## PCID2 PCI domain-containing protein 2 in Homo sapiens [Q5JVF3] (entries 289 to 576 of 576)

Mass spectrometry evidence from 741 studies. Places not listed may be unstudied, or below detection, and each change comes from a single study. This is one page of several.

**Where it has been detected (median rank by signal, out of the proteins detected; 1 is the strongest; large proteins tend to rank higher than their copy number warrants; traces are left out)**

prostate cancer cells	rank 3400 of 8400 (2 studies, 3000 to 3800)
BT-474 cells	rank 2900 of 6100 (3 studies, 920 to 3800)
T cells	rank 2400 of 4200 (4 studies, 1900 to 3400)
NCI-H929 cells	rank 3400 of 8500 (1 study)
VCaP cells	rank 3000 of 6300 (2 studies, 2900 to 3000)
low-grade serous ovarian cancer cells	rank 2200 of 3400 (1 study)
iPSC-derived cardioids	rank 2500 of 4600 (1 study)
heart	rank 2400 of 4200 (1 study)
cultured breast cell line	rank 3100 of 6900 (1 study)
SK-N-BE(2) cells	rank 3100 of 6800 (2 studies, 2600 to 3500)
JHOC-5 cells	rank 3100 of 6900 (2 studies, 3000 to 3200)
soleus muscle	rank 2900 of 5800 (1 study)
kidney organoids	rank 2400 of 4200 (1 study)
HPNE cells	rank 2700 of 4900 (1 study)
MCF10A cells	rank 3200 of 7200 (5 studies, 900 to 3700)
H4 neuroglioma cells	rank 2200 of 3500 (1 study)
RPMI-8226 cells	rank 3000 of 6200 (2 studies, 2200 to 3800)
skeletal muscle	rank 2700 of 5100 (1 study)
HFFF-TERT fibroblasts (Homo sapiens with Human betaherpesvirus 5)	rank 3200 of 7000 (2 studies, 2800 to 3600)
induced neurons	rank 3300 of 7600 (3 studies, 2700 to 3800)
SET-2 cells	rank 2900 of 5900 (1 study)
mobilized peripheral blood CD34+ cells	rank 3500 of 8300 (1 study)
HSMM-C3 cells	rank 2500 of 4100 (1 study)
SK-MEL-28 cells	rank 4000 of 11000 (1 study)
sperm	rank 3200 of 6800 (2 studies, 2300 to 4100)
KM12 cells	rank 2900 of 5500 (2 studies, 2400 to 3300)
SW480 and SW620 cells	rank 2300 of 3700 (1 study)
induced hepatocytes	rank 3000 of 5900 (1 study)
KCNR cells	rank 3600 of 8700 (1 study)
Caco-2 cells	rank 2800 of 5200 (5 studies, 1100 to 3400)
pancreatic cancer cells	rank 3200 of 7000 (2 studies, 2700 to 3800)
HepAD38 cells	rank 2600 of 4400 (1 study)
pancreatic tumor	rank 3500 of 8200 (2 studies, 3200 to 3800)
prostate cancer organoids	rank 3300 of 7100 (1 study)
HPAF-II cells	rank 2700 of 4900 (1 study)
SW48 cells	rank 2300 of 3400 (1 study)
N/TERT keratinocytes	rank 2700 of 4700 (1 study)
OVSAHO cells	rank 2700 of 5000 (1 study)
acute myeloid leukemia cells	rank 2600 of 4300 (1 study)
Burkitt lymphoma tumor	rank 2700 of 4900 (1 study)
A431/CCKBR cells	rank 2300 of 3500 (1 study)
midbrain organoids	rank 3100 of 6300 (1 study)
neuroepithelial stem cells	rank 2200 of 3200 (1 study)
leukemic stem/progenitor cells	rank 3500 of 7800 (1 study)
HFF-1 cells	rank 2900 of 5400 (3 studies, 2500 to 3200)
H1299 cells	rank 3400 of 7500 (2 studies, 3300 to 3600)
SKOV3-IP1 cells	rank 3100 of 6300 (1 study)
craniopharyngioma	rank 2400 of 3600 (1 study)
A1847 cells	rank 2600 of 4400 (1 study)
ChiPS4 cells	rank 2500 of 3900 (1 study)
HFFF2 cells	rank 3300 of 6700 (1 study)
keratinocytes	rank 2700 of 4600 (2 studies, 2400 to 3100)
myocardium	rank 3100 of 6000 (1 study)
cortical organoids	rank 2600 of 4100 (2 studies, 1900 to 3300)
ES-2 cells	rank 2800 of 4800 (1 study)
LPS141 cells	rank 3300 of 6600 (1 study)
dermal fibroblasts	rank 3100 of 5800 (6 studies, 1800 to 4000)
KURAMOCHI cells	rank 2900 of 5100 (1 study)
COR-L24 cells	rank 3800 of 8500 (1 study)
KMS-34 cells	rank 2800 of 4700 (1 study)
SNU-387 cells	rank 3300 of 6300 (2 studies, 3100 to 3400)
SK-N-BE(2)-C cells	rank 2800 of 4700 (1 study)
H441 cells	rank 3600 of 7700 (2 studies)
H4 cells	rank 3000 of 5100 (1 study)
cancer cell lines	rank 3400 of 6900 (2 studies, 2300 to 4600)
PC-3 cells	rank 3400 of 6600 (8 studies, middle half 2500 to 3800)
colon	rank 3100 of 5600 (2 studies, 2300 to 3900)
dental pulp stem cells	rank 2700 of 4400 (1 study)
Calu-3 cells	rank 3600 of 7400 (2 studies, 2500 to 4600)
IGROV1 cells	rank 3000 of 5200 (1 study)
CD34+ hematopoietic stem/progenitor cells	rank 3500 of 7000 (1 study)
T47D cells	rank 3200 of 5900 (3 studies, 760 to 4000)
DU145 cells	rank 3300 of 6000 (1 study)
LNCaP cells	rank 3300 of 6300 (5 studies, 1500 to 3500)
NCI-H2030 cells	rank 3200 of 5600 (2 studies, 2900 to 3400)
memory T cells	rank 3100 of 5500 (1 study)
telencephalic organoids	rank 3300 of 5900 (1 study)
OE33 cells	rank 2900 of 4600 (2 studies, 2400 to 3300)
MAST109 cells	rank 4000 of 8700 (1 study)
NCI-H292 cells	rank 3300 of 6000 (1 study)
thoracic aorta	rank 3500 of 6800 (1 study)
astrocytes	rank 3200 of 5600 (1 study)
MD55A3 cells	rank 3800 of 7700 (1 study)
breast	rank 3300 of 5900 (1 study)
astrocytes (Homo sapiens with Human immunodeficiency virus 1 with Severe acute respiratory syndrome coronavirus 2)	rank 3200 of 5600 (1 study)
liver	rank 3500 of 6600 (4 studies, 1300 to 4100)
iPSC-derived microglia	rank 3500 of 6700 (2 studies, 3400 to 3600)
proximal tubular epithelial cells	rank 3400 of 6400 (1 study)
astrocytes (Homo sapiens with Severe acute respiratory syndrome coronavirus 2)	rank 3200 of 5600 (1 study)
RH36 cells	rank 2800 of 4300 (1 study)
pericytes	rank 3500 of 6500 (1 study)
AC16 cells	rank 3500 of 6500 (2 studies, 3200 to 3700)
RC-K8 cells	rank 3800 of 7800 (1 study)
bone marrow mesenchymal stromal cells	rank 3000 of 4800 (2 studies, 2600 to 3400)
HFF-1 cells (Homo sapiens with Human betaherpesvirus 5)	rank 3100 of 5100 (1 study)
RPTEC/TERT1 cells	rank 2800 of 4000 (1 study)
fibroblasts (Homo sapiens with human cytomegalovirus)	rank 3600 of 6600 (1 study)
diffuse intrinsic pontine glioma cells	rank 2800 of 4100 (1 study)
stem cell-derived cardiomyocyte aggregates	rank 2800 of 4000 (1 study)
iPSC-derived myoblasts	rank 3300 of 5700 (1 study)
HUVEC-CS cells	rank 3400 of 5900 (1 study)
HBEC3-KT cells	rank 3000 of 4600 (1 study)
fibroblasts (Homo sapiens with Human betaherpesvirus 5)	rank 3700 of 6900 (1 study)
aortic smooth muscle cells	rank 3200 of 5300 (1 study)
stem cell-derived cerebral organoids	rank 3300 of 5600 (1 study)
ovarian tumor	rank 3800 of 7300 (3 studies, 3000 to 3800)
SK-MEL-2 cells	rank 3600 of 6600 (1 study)
22Rv1 cells	rank 3400 of 6000 (5 studies, 1500 to 4100)
iPSC-derived endothelial cells	rank 3600 of 6700 (1 study)
endothelial cells	rank 2900 of 4300 (1 study)
AGS cells	rank 3200 of 5300 (3 studies, 3100 to 3900)
NIH:OVCAR-3 cells	rank 3100 of 4900 (1 study)
skin tumor	rank 3600 of 6500 (1 study)
JeKo-1 cells	rank 3300 of 5500 (1 study)
SK-MEL-239 cells	rank 3100 of 4700 (1 study)
brain organoids (Homo sapiens with Oropouche virus)	rank 3200 of 5200 (1 study)
kidney	rank 3600 of 6400 (1 study)
iPSC-derived macrophages	rank 4300 of 9100 (1 study)
tumor	rank 3600 of 6200 (1 study)
HMC3 cells	rank 4000 of 8100 (2 studies, 3300 to 4800)
pancreatic stellate cells	rank 2900 of 4200 (1 study)
SCC13 cells	rank 3000 of 4400 (1 study)
colon mucosa	rank 3200 of 4900 (1 study)
valve interstitial cells	rank 3900 of 7600 (1 study)
HFFF2 cells (Homo sapiens with Human betaherpesvirus 5)	rank 3800 of 6800 (1 study)
brain microvascular endothelial cells	rank 3300 of 5300 (3 studies, 2800 to 4300)
cultured adipocytes	rank 3500 of 6000 (1 study)
PANC-1 cells	rank 3900 of 7200 (4 studies, 3100 to 4700)
HEL cells	rank 3400 of 5500 (1 study)
THP-1 cells (Homo sapiens with Semliki Forest virus)	rank 3200 of 4900 (1 study)
cholangiocytes	rank 4000 of 7500 (1 study)
enteroids	rank 3700 of 6300 (1 study)
skin fibroblasts	rank 3100 of 4500 (4 studies, 2400 to 5700)
HCCLM3 cells	rank 3500 of 5800 (1 study)
EA.hy926 cells	rank 4100 of 7900 (2 studies, 3700 to 4600)
iPSC-derived cardiomyocytes	rank 3700 of 6200 (3 studies, 3000 to 4000)
naive T cells	rank 3400 of 5400 (1 study)
peripheral blood mononuclear cells	rank 3700 of 6300 (3 studies, 3300 to 4400)
skin organoid epidermis	rank 4000 of 7100 (1 study)
iPSC-derived neurons	rank 3200 of 4600 (3 studies, 2900 to 3900)
CD8+ CAR-T cells	rank 3800 of 6400 (1 study)
coronary artery endothelial cells	rank 3300 of 4800 (1 study)
RCC4 cells	rank 3800 of 6300 (1 study)
EBC-1 cells	rank 4000 of 7100 (1 study)
dentate gyrus	rank 3300 of 4900 (1 study)
left ventricle	rank 3800 of 6200 (3 studies, 3200 to 4100)
mammary xenograft tumor (Homo sapiens with Mus musculus)	rank 4400 of 8300 (1 study)
PNT1A cells	rank 3500 of 5300 (1 study)
cardiac organoids	rank 3900 of 6600 (1 study)
umbilical vein endothelial cells	rank 3700 of 5900 (3 studies, 3300 to 4000)
LGG275 astrocytoma cells	rank 3500 of 5300 (1 study)
iPSC-derived astrocytes	rank 3800 of 6100 (2 studies, 3400 to 4300)
DKFZ-BT40 cells	rank 3700 of 5600 (1 study)
pericytes (Homo sapiens with Human immunodeficiency virus 1 with Severe acute respiratory syndrome coronavirus 2)	rank 4000 of 6500 (1 study)
skin	rank 3600 of 5200 (1 study)
left atrium	rank 3600 of 5300 (1 study)
medulloblastoma	rank 4400 of 7700 (2 studies, 3300 to 5400)
right atrium	rank 3600 of 5300 (1 study)
DKFZ-BT66 cells	rank 3800 of 5700 (1 study)
granulosa cells	rank 3600 of 5200 (2 studies, 3200 to 4000)
kidney tubulointerstitium	rank 4100 of 6800 (1 study)
Ewing sarcoma cells	rank 4300 of 7300 (1 study)
colorectal tumor	rank 5000 of 10000 (1 study)
pericytes (Homo sapiens with Severe acute respiratory syndrome coronavirus 2)	rank 4100 of 6500 (1 study)
microglia	rank 4400 of 7200 (1 study)
hESC-derived organoids	rank 4400 of 7200 (1 study)
kidney cortex	rank 4100 of 6200 (1 study)
monocyte-derived macrophages	rank 4200 of 6300 (2 studies, 3900 to 4600)
articular chondrocytes	rank 4500 of 7200 (1 study)
liver metastasis	rank 4500 of 7000 (1 study)
liver spheroids	rank 4100 of 5900 (1 study)
hepatic stellate cells	rank 4300 of 6400 (1 study)
jejunal enteroids	rank 4500 of 6700 (1 study)
head and neck squamous cell carcinoma tumor	rank 5200 of 9200 (1 study)
pancreatic neuroendocrine neoplasm	rank 4600 of 7000 (1 study)
placenta barrier model	rank 4800 of 7000 (1 study)
iPSC-derived dopaminergic neurons	rank 5400 of 8800 (1 study)
HFFF-TERT fibroblasts (Homo sapiens with human cytomegalovirus)	rank 5100 of 7300 (1 study)
prefrontal cortex	rank 5500 of 8500 (1 study)
medulloblastoma tumor	rank 5500 of 8300 (1 study)

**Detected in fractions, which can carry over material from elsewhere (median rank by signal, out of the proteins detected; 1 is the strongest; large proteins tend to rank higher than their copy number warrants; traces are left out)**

RPE1 cells, chromatin	rank 870 of 4600 (1 study)
HAP1 cells, nucleus	rank 640 of 2400 (1 study)
HEK293 cells, polysome fractions 9-10	rank 740 of 2900 (1 study)
HEK293 cells, chromatin	rank 930 of 4500 (1 study)
IMR-90 cells, insoluble fraction	rank 1300 of 7300 (1 study)
metastatic melanoma tissue, extracellular vesicles	rank 1200 of 6000 (1 study)
HCT116 cells, nucleus	rank 1300 of 4700 (1 study)

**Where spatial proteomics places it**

nucleus	Flp-In 293 cells, U2OS cells, HEK293 cells, CFBE41o- cells

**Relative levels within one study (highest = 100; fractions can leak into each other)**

liver sinusoidal endothelial cells 100, hepatic stellate cells 31, hepatocytes 23, Kupffer cells 21
RKO cells 100, HT-29 cells 58, induced pluripotent stem cells 54
KOPN-8 cells cell surface 100, BEL-1 cells cell surface 99, EBV B lymphoblastoid cells cell surface 96, TOM-1 cells cell surface 85, down to SEM cells cell surface 31
MM6 cells 100, Mono-Mac-6 cells 99, PL-21 cells 88, ML-2 cells 68, down to SET-2 cells 29
induced pluripotent stem cells 100, iPSC-derived endothelial cells 37, HUVEC 35
Jurkat cells 100, SK-N-AS cells 85, CAL-33 cells 50, HEK293T cells 45
HCT116 cells 100, U2OS cells 86, RPE1 cells 69, HEK293T cells 53
Hep3B cells 100, PLC/PRF/5 cells 99, SNU-387 cells 76, HuH-6 cells 69, down to HLE cells 24
Jurkat cells 100, A431 cells 82, SK-MEL-147 cells 76, BLM cells 70, down to NCI-H1975 cells 44
HPAC cells 100, AsPC-1 cells 92, SW1990 cells 87, Panc 10.05 cells 61, down to PANC-1 cells 29
Hep3B cells 100, PLC/PRF/5 cells 99, SNU-387 cells 77, Huh-6 cells 70, down to HLE cells 24
fractions of HEK293T cells: whole 100, microsomes 84, REEP5-positive ER membrane vesicles 45
fractions of MDA-MB-231 cells: small extracellular vesicles 100, blebbisomes 40, motile vesicles 40, large extracellular vesicles 24

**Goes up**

BT-549 triple-negative breast cancer cells vs non-tumorigenic MCF-10A cells [human BT-549 breast cancer cells vs human MCF-10A breast epithelial cells]: 11× (n=9)
primary colorectal cancer tumour vs normal colon tissue [formalin-fixed paraffin-embedded tissue from colorectal cancer patients]: 2× (n=16)
imatinib-resistant ImR vs parental K562, both drug-free [human K562 chronic myeloid leukemia cells and their imatinib-resistant derivative ImR]: 1.7× (n=4)
hepatocellular carcinoma tumor vs adjacent non-tumor tissue [liver tissue from patients with hepatocellular carcinoma]: 2.3× (n=124)
lymphocyte-rich hepatocellular carcinoma vs adjacent normal tissue [formalin-fixed paraffin-embedded liver tissue from patients with hepatocellular carcinoma]: 1.8× (n=13)
hypoxia (1% O2) vs normoxia [mitochondria isolated from human MCF-7 cells]: 18×
MDA-MB-231 triple-negative breast cancer cells vs non-tumorigenic MCF-10A cells [human MDA-MB-231 breast cancer cells vs human MCF-10A breast epithelial cells]: 5.8× (n=9)
GPX1 shRNA knockdown vs non-targeting control shRNA [human T-5H-FC#1 myxoid liposarcoma model cells transduced with lentiviral shRNA, grown as adherent monolayer cultures]: 1.8× (n=3)
TA shRNA knockdown vs wild type (10 days) [human WaGa Merkel cell carcinoma cells]: 1.5× (n=3)

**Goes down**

24 h after induction vs uninduced, both DMSO vehicle [chromatin fraction of human BLaER1 cells]: 1.7× (n=3)
60 days of differentiation vs undifferentiated stem cells [human neocortex-derived neuroepithelial stem cell cultures]: 1.7× (n=3)
90 days of differentiation vs undifferentiated stem cells [human neocortex-derived neuroepithelial stem cell cultures]: 1.7× (n=3)
120 days of differentiation vs undifferentiated stem cells [human neocortex-derived neuroepithelial stem cell cultures]: 2.2× (n=2)
25 µM mitragynine (24 h) vs DMSO vehicle [human HT-29 colorectal adenocarcinoma cells]: 1.5× (n=5)
ionizing radiation-induced senescence vs proliferating cells [human hTERT RPE-1 retinal pigment epithelial cells]: 1.8× (n=4)
day 7 vs day 0 of differentiation [human imBMEP-A immortalized bone marrow erythroid progenitor cells]: 2.7× (n=8)
induced hepatocytes vs iPSCs, both control [induced hepatocytes differentiated from human iPSCs in culture vs human induced pluripotent stem cells]: 1.8× (n=5)
day 1 vs day 0 of neuronal differentiation [H9 human embryonic stem cells differentiating into induced neurons by NGN2 induction]: 1.3× (n=2)
day 2 vs day 0 of neuronal differentiation [H9 human embryonic stem cells differentiating into induced neurons by NGN2 induction]: 1.4× (n=2)
day 4 vs day 0 of neuronal differentiation [H9 human embryonic stem cells differentiating into induced neurons by NGN2 induction]: 1.6× (n=2)
day 6 vs day 0 of neuronal differentiation [H9 human embryonic stem cells differentiating into induced neurons by NGN2 induction]: 1.7× (n=2); this study has 3 more such comparisons
9 days of differentiation vs undifferentiated iPSCs [human iPSC-derived NGN2-induced glial-free excitatory neurons (igNeurons) differentiated from iPSCs]: 4.5× (n=3)
day 40 neurons vs undifferentiated iPSCs [human iPSC-derived NGN2-induced glial-free excitatory neurons (igNeurons) differentiated from iPSCs]: 9.7× (n=3)
day 7 of neuronal induction vs undifferentiated iPSCs [human iPSC-derived cells carrying doxycycline-inducible NGN2, cultured feeder-free]: 2.3× (n=3)
day 14 of neuronal induction vs undifferentiated iPSCs [human iPSC-derived cells carrying doxycycline-inducible NGN2, cultured feeder-free]: 2.1× (n=3)
iPSC-derived endothelial cells (day 21) vs undifferentiated iPSCs [human iPSC-derived endothelial cells vs human induced pluripotent stem cells]: 2.4× (n=3)
day 17 of differentiation vs day 0 [human induced pluripotent stem cells differentiated into keratinocytes in culture]: 1.6× (n=5)
day 28 of neuronal differentiation vs undifferentiated iPSCs [human KOLF2.1J iPSCs differentiated into neurons in culture]: 3.2× (n=5)
day 11 of differentiation vs day 0 iPSCs [human Ff-I01 iPSCs differentiated into hepatocyte-like cells in 2D culture]: 1.3× (n=3)
day 13 of differentiation vs day 0 iPSCs [human Ff-I01 iPSCs differentiated into hepatocyte-like cells in 2D culture]: 1.5× (n=3)
day 17 of differentiation vs day 0 iPSCs [human Ff-I01 iPSCs differentiated into hepatocyte-like cells in 2D culture]: 1.5× (n=2)
day 21 of differentiation vs day 0 iPSCs [human Ff-I01 iPSCs differentiated into hepatocyte-like cells in 2D culture]: 1.9× (n=3)
apical-out suspension culture vs Matrigel culture, both in differentiation medium for 6 days [human jejunal enteroids derived from adult stem cells]: 2.2× (n=4)
heat shock (1 h recovery) vs mock shock [NP-40-soluble proteins of human K562 cells]: 1.3× (n=3)
MALAT1 knockdown vs negative control [human LM3 hepatocellular carcinoma cells]: 1.6× (n=3)
day 15 of differentiation vs day 0, wild type [human LUHMES cells differentiated towards neurons in culture]: 2.9× (n=3)
ruxolitinib vs untreated, both in hypoxia (1% O2) [mitochondria isolated from human MCF-7 cells]: 1.9×
palbociclib (7 days) vs DMSO, in serum-containing medium [human MDA-MB-231 breast cancer cells]: 1.4× (n=2)
palbociclib (7 days) vs DMSO, serum-free medium for the last 24 h [human MDA-MB-231 breast cancer cells]: 1.3× (n=3)
radioresistant vs parental (radiosensitive) [human MDA-MB-231 triple-negative breast cancer cells]: 1.7× (n=3)
day 10 vs day 1 of differentiation, with IGF1 [primary human myotubes differentiated in culture from skeletal muscle myoblasts in serum-free medium]: 1.5× (n=4)
5 uM brequinar (7 days) vs DMSO [human PaTu-8902 pancreatic cancer cells]: 1.4× (n=3)
STAU1 knockdown vs control [human RD embryonal rhabdomyosarcoma cells]: 1.6× (n=3)
day 3 vs day 0 of neuronal induction, 2D culture [human ReNcell neural stem cells differentiated into neurons]: 1.5× (n=2)
day 8 vs day 0 of neuronal induction, 2D culture [human ReNcell neural stem cells differentiated into neurons]: 2× (n=2)
day 18 vs day 0 of neuronal induction, 2D culture [human ReNcell neural stem cells differentiated into neurons]: 2.1× (n=2)
differentiated vs undifferentiated, wild type [human SH-SY5Y neuroblastoma cells]: 2.6× (n=3)
MZ1-resistant vs parental [human SUM159 breast cancer cells]: 2.6× (n=4)
PMA-differentiated M0 macrophages vs undifferentiated THP-1 monocytes [PMA-differentiated human THP-1 macrophages vs human THP-1 cells]: 2.4× (n=3)
reconditioning with whole blood vs decellularized [tissue-engineered human veins]: 1.4× (n=15)
aging vs control [human WI-38 fibroblast cells]: 1.9×

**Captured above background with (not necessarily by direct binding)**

ARNTL pull-down vs IgG, enzalutamide-resistant 42D cells [RIME pull-downs from human 42D enzalutamide-resistant prostate cancer cells]: quantified only in ARNTL 42D (n=4)
FLAG-PLIN5 pull-down vs FLAG-β-Gal pull-down [anti-FLAG pull-downs from human AC16 cardiomyocytes]: 3.1× (n=3)
3xFLAG-AMBRA1 pull-down vs 3xFLAG alone, both with pevonedistat [anti-FLAG pull-downs from human CHLA-266 atypical teratoid rhabdoid tumor cells]: 2.1× (n=5)
mEGFP-STXBP5 VAMP-like domain pull-down vs mEGFP alone [GFP-nanobody pull-downs from human endothelial cells expressing mEGFP-tagged proteins]: quantified only in VLD pull-down (n=3)
x-alk-IAA probe with UV vs DMSO vehicle [neutravidin pull-downs of clicked probe-labeled proteins from human epithelial cancer cells]: 11× (n=4)
RPAP3 BioID vs EGFP BioID, with FBS [streptavidin pull-downs of BioID-labelled proteins from human Flp-In T-REx 293 cells]: 2× (n=3)
ADAR1 p110 wild-type bait vs GFP control bait, interferon treated [tagged-bait pull-downs from human Flp-In T-REx 293 cells]: 14× (n=3)
wild-type iRhom2-3xHA pull-down vs GFP control [anti-HA immunoprecipitates from human HEK293 cells stably expressing GFP or HA-tagged mouse iRhom2]: quantified only in wild-type iRhom2 (n=3)
E326K GCase pull-down vs empty vector control [anti-FLAG pull-downs from human Flp-In T-REx HEK293 cells inducibly expressing V5-FLAG-tagged GCase or empty vector]: 5.4× (n=2)
L444P GCase pull-down vs empty vector control [anti-FLAG pull-downs from human Flp-In T-REx HEK293 cells inducibly expressing V5-FLAG-tagged GCase or empty vector]: 5.9× (n=2)
eGFP-FAN1 pull-down vs parental cells without GFP-FAN1 [GFP-Trap pull-downs from nuclear-enriched extracts of human HEK293 Flp-In T-REx cells]: 3.1× (n=4)
AMP-Rlig1 pull-down vs bead control, unstressed cells [pull-downs with recombinant AMP-Rlig1 from lysates of human HEK293 Rlig1-knockout cells vs pull-downs with beads alone from lysates of human HEK293 Rlig1-knockout cells]: 6.2× (n=3)
K57A-Rlig1 pull-down vs bead control, unstressed cells [pull-downs with recombinant K57A-Rlig1 from lysates of human HEK293 Rlig1-knockout cells vs pull-downs with beads alone from lysates of human HEK293 Rlig1-knockout cells]: 5.7× (n=3)
AMP-Rlig1 pull-down vs bead control, menadione-treated cells [pull-downs with recombinant AMP-Rlig1 from lysates of human HEK293 Rlig1-knockout cells vs pull-downs with beads alone from lysates of human HEK293 Rlig1-knockout cells]: 5.2× (n=3)
ZBTB11-GFP pull-down vs GFP alone [anti-GFP chromatin pull-downs from human HEK293T cells with doxycycline-induced GFP-tagged protein]: quantified only in ZBTB11-GFP (n=2)
SFB-FAM134B pull-down vs SFB-empty pull-down, both with non-targeting siRNA [pull-downs of SFB-tagged proteins from human HEK293T cells]: 3.6× (n=3)
full-length HA-NS1 (PR8, S103/I106, G184) pull-down vs untransfected control [anti-HA pull-downs from human HEK293T cells]: quantified only in NS1 R/SI/G (n=4)
full-length HA-NS1 (F103/M106, G184) pull-down vs untransfected control [anti-HA pull-downs from human HEK293T cells]: quantified only in NS1 R/FM/G (n=4)
PRICKLE2 miniTurboID vs miniTurboID alone [streptavidin pull-downs of biotinylated proteins from human HEK293 T-REx cells expressing miniTurboID-V5]: 3.8× (n=5)
PRICKLE3 miniTurboID vs miniTurboID alone [streptavidin pull-downs of biotinylated proteins from human HEK293 T-REx cells expressing miniTurboID-V5]: 3.5× (n=5)
probe BG135 pull-down vs control beads [streptavidin bead pull-downs from lysate of human INA-6 myeloma cells]: 15× (n=3)
MYB ChIP vs IgG ChIP, both DMSO-treated [ChIP pull-downs of crosslinked chromatin from human Jurkat cells]: 3.4× (n=4)
MYB ChIP vs IgG ChIP, both dTAG-treated [ChIP pull-downs of crosslinked chromatin from human Jurkat cells]: 2.2× (n=4)
HA-FLAG-CCNF pull-down vs HA-FLAG-TBC1D7 pull-down [anti-HA pull-downs from human SH-SY5Y cells stably expressing HA-FLAG-tagged proteins]: quantified only in CCNF bait (n=3)
CDK11 pull-down vs rabbit IgG, OTS964-treated cells [pull-downs from nuclear and chromatin lysates of human THP-1 cells]: quantified only in CDK11 OTS964 (n=3)
GFP-VPS4a pull-down vs GFP control pull-down [anti-GFP pull-downs from human U2OS cells]: 3× (n=3)

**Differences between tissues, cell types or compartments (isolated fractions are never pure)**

nucleus vs cytoplasm in mock-infected cells [Homo sapiens cultured cells]: 5.1× higher (n=4)
supermeres vs extracellular vesicle pellet, 2D culture [conditioned medium of human DiFi colorectal cancer cells]: 2.9× lower (n=3)
supermeres vs extracellular vesicle pellet, 3D culture [conditioned medium of human DiFi colorectal cancer cells]: quantified only in EV pellet 3D (n=3)
nuclear vs cytoplasmic fraction, mock-infected [Homo sapiens foreskin fibroblasts]: 2.7× higher (n=3)
nuclear fraction vs cytoplasmic fraction [Homo sapiens HEK293F cells]: 5.5× higher (n=4)
HUVECs vs iPSCs [Homo sapiens]: 2.7× lower (n=3)
liver sinusoidal endothelial cells vs hepatocytes [Homo sapiens]: 4.3× higher (n=3)
MoVes vs small EVs [extracellular vesicles from human MDA-MB-231 breast cancer cells]: 2.5× lower (n=3)
nucleus vs cytosol [human neural stem cells]: 1.7× higher (n=4)
RKO cells vs iPSCs [Homo sapiens]: 1.8× higher (n=3)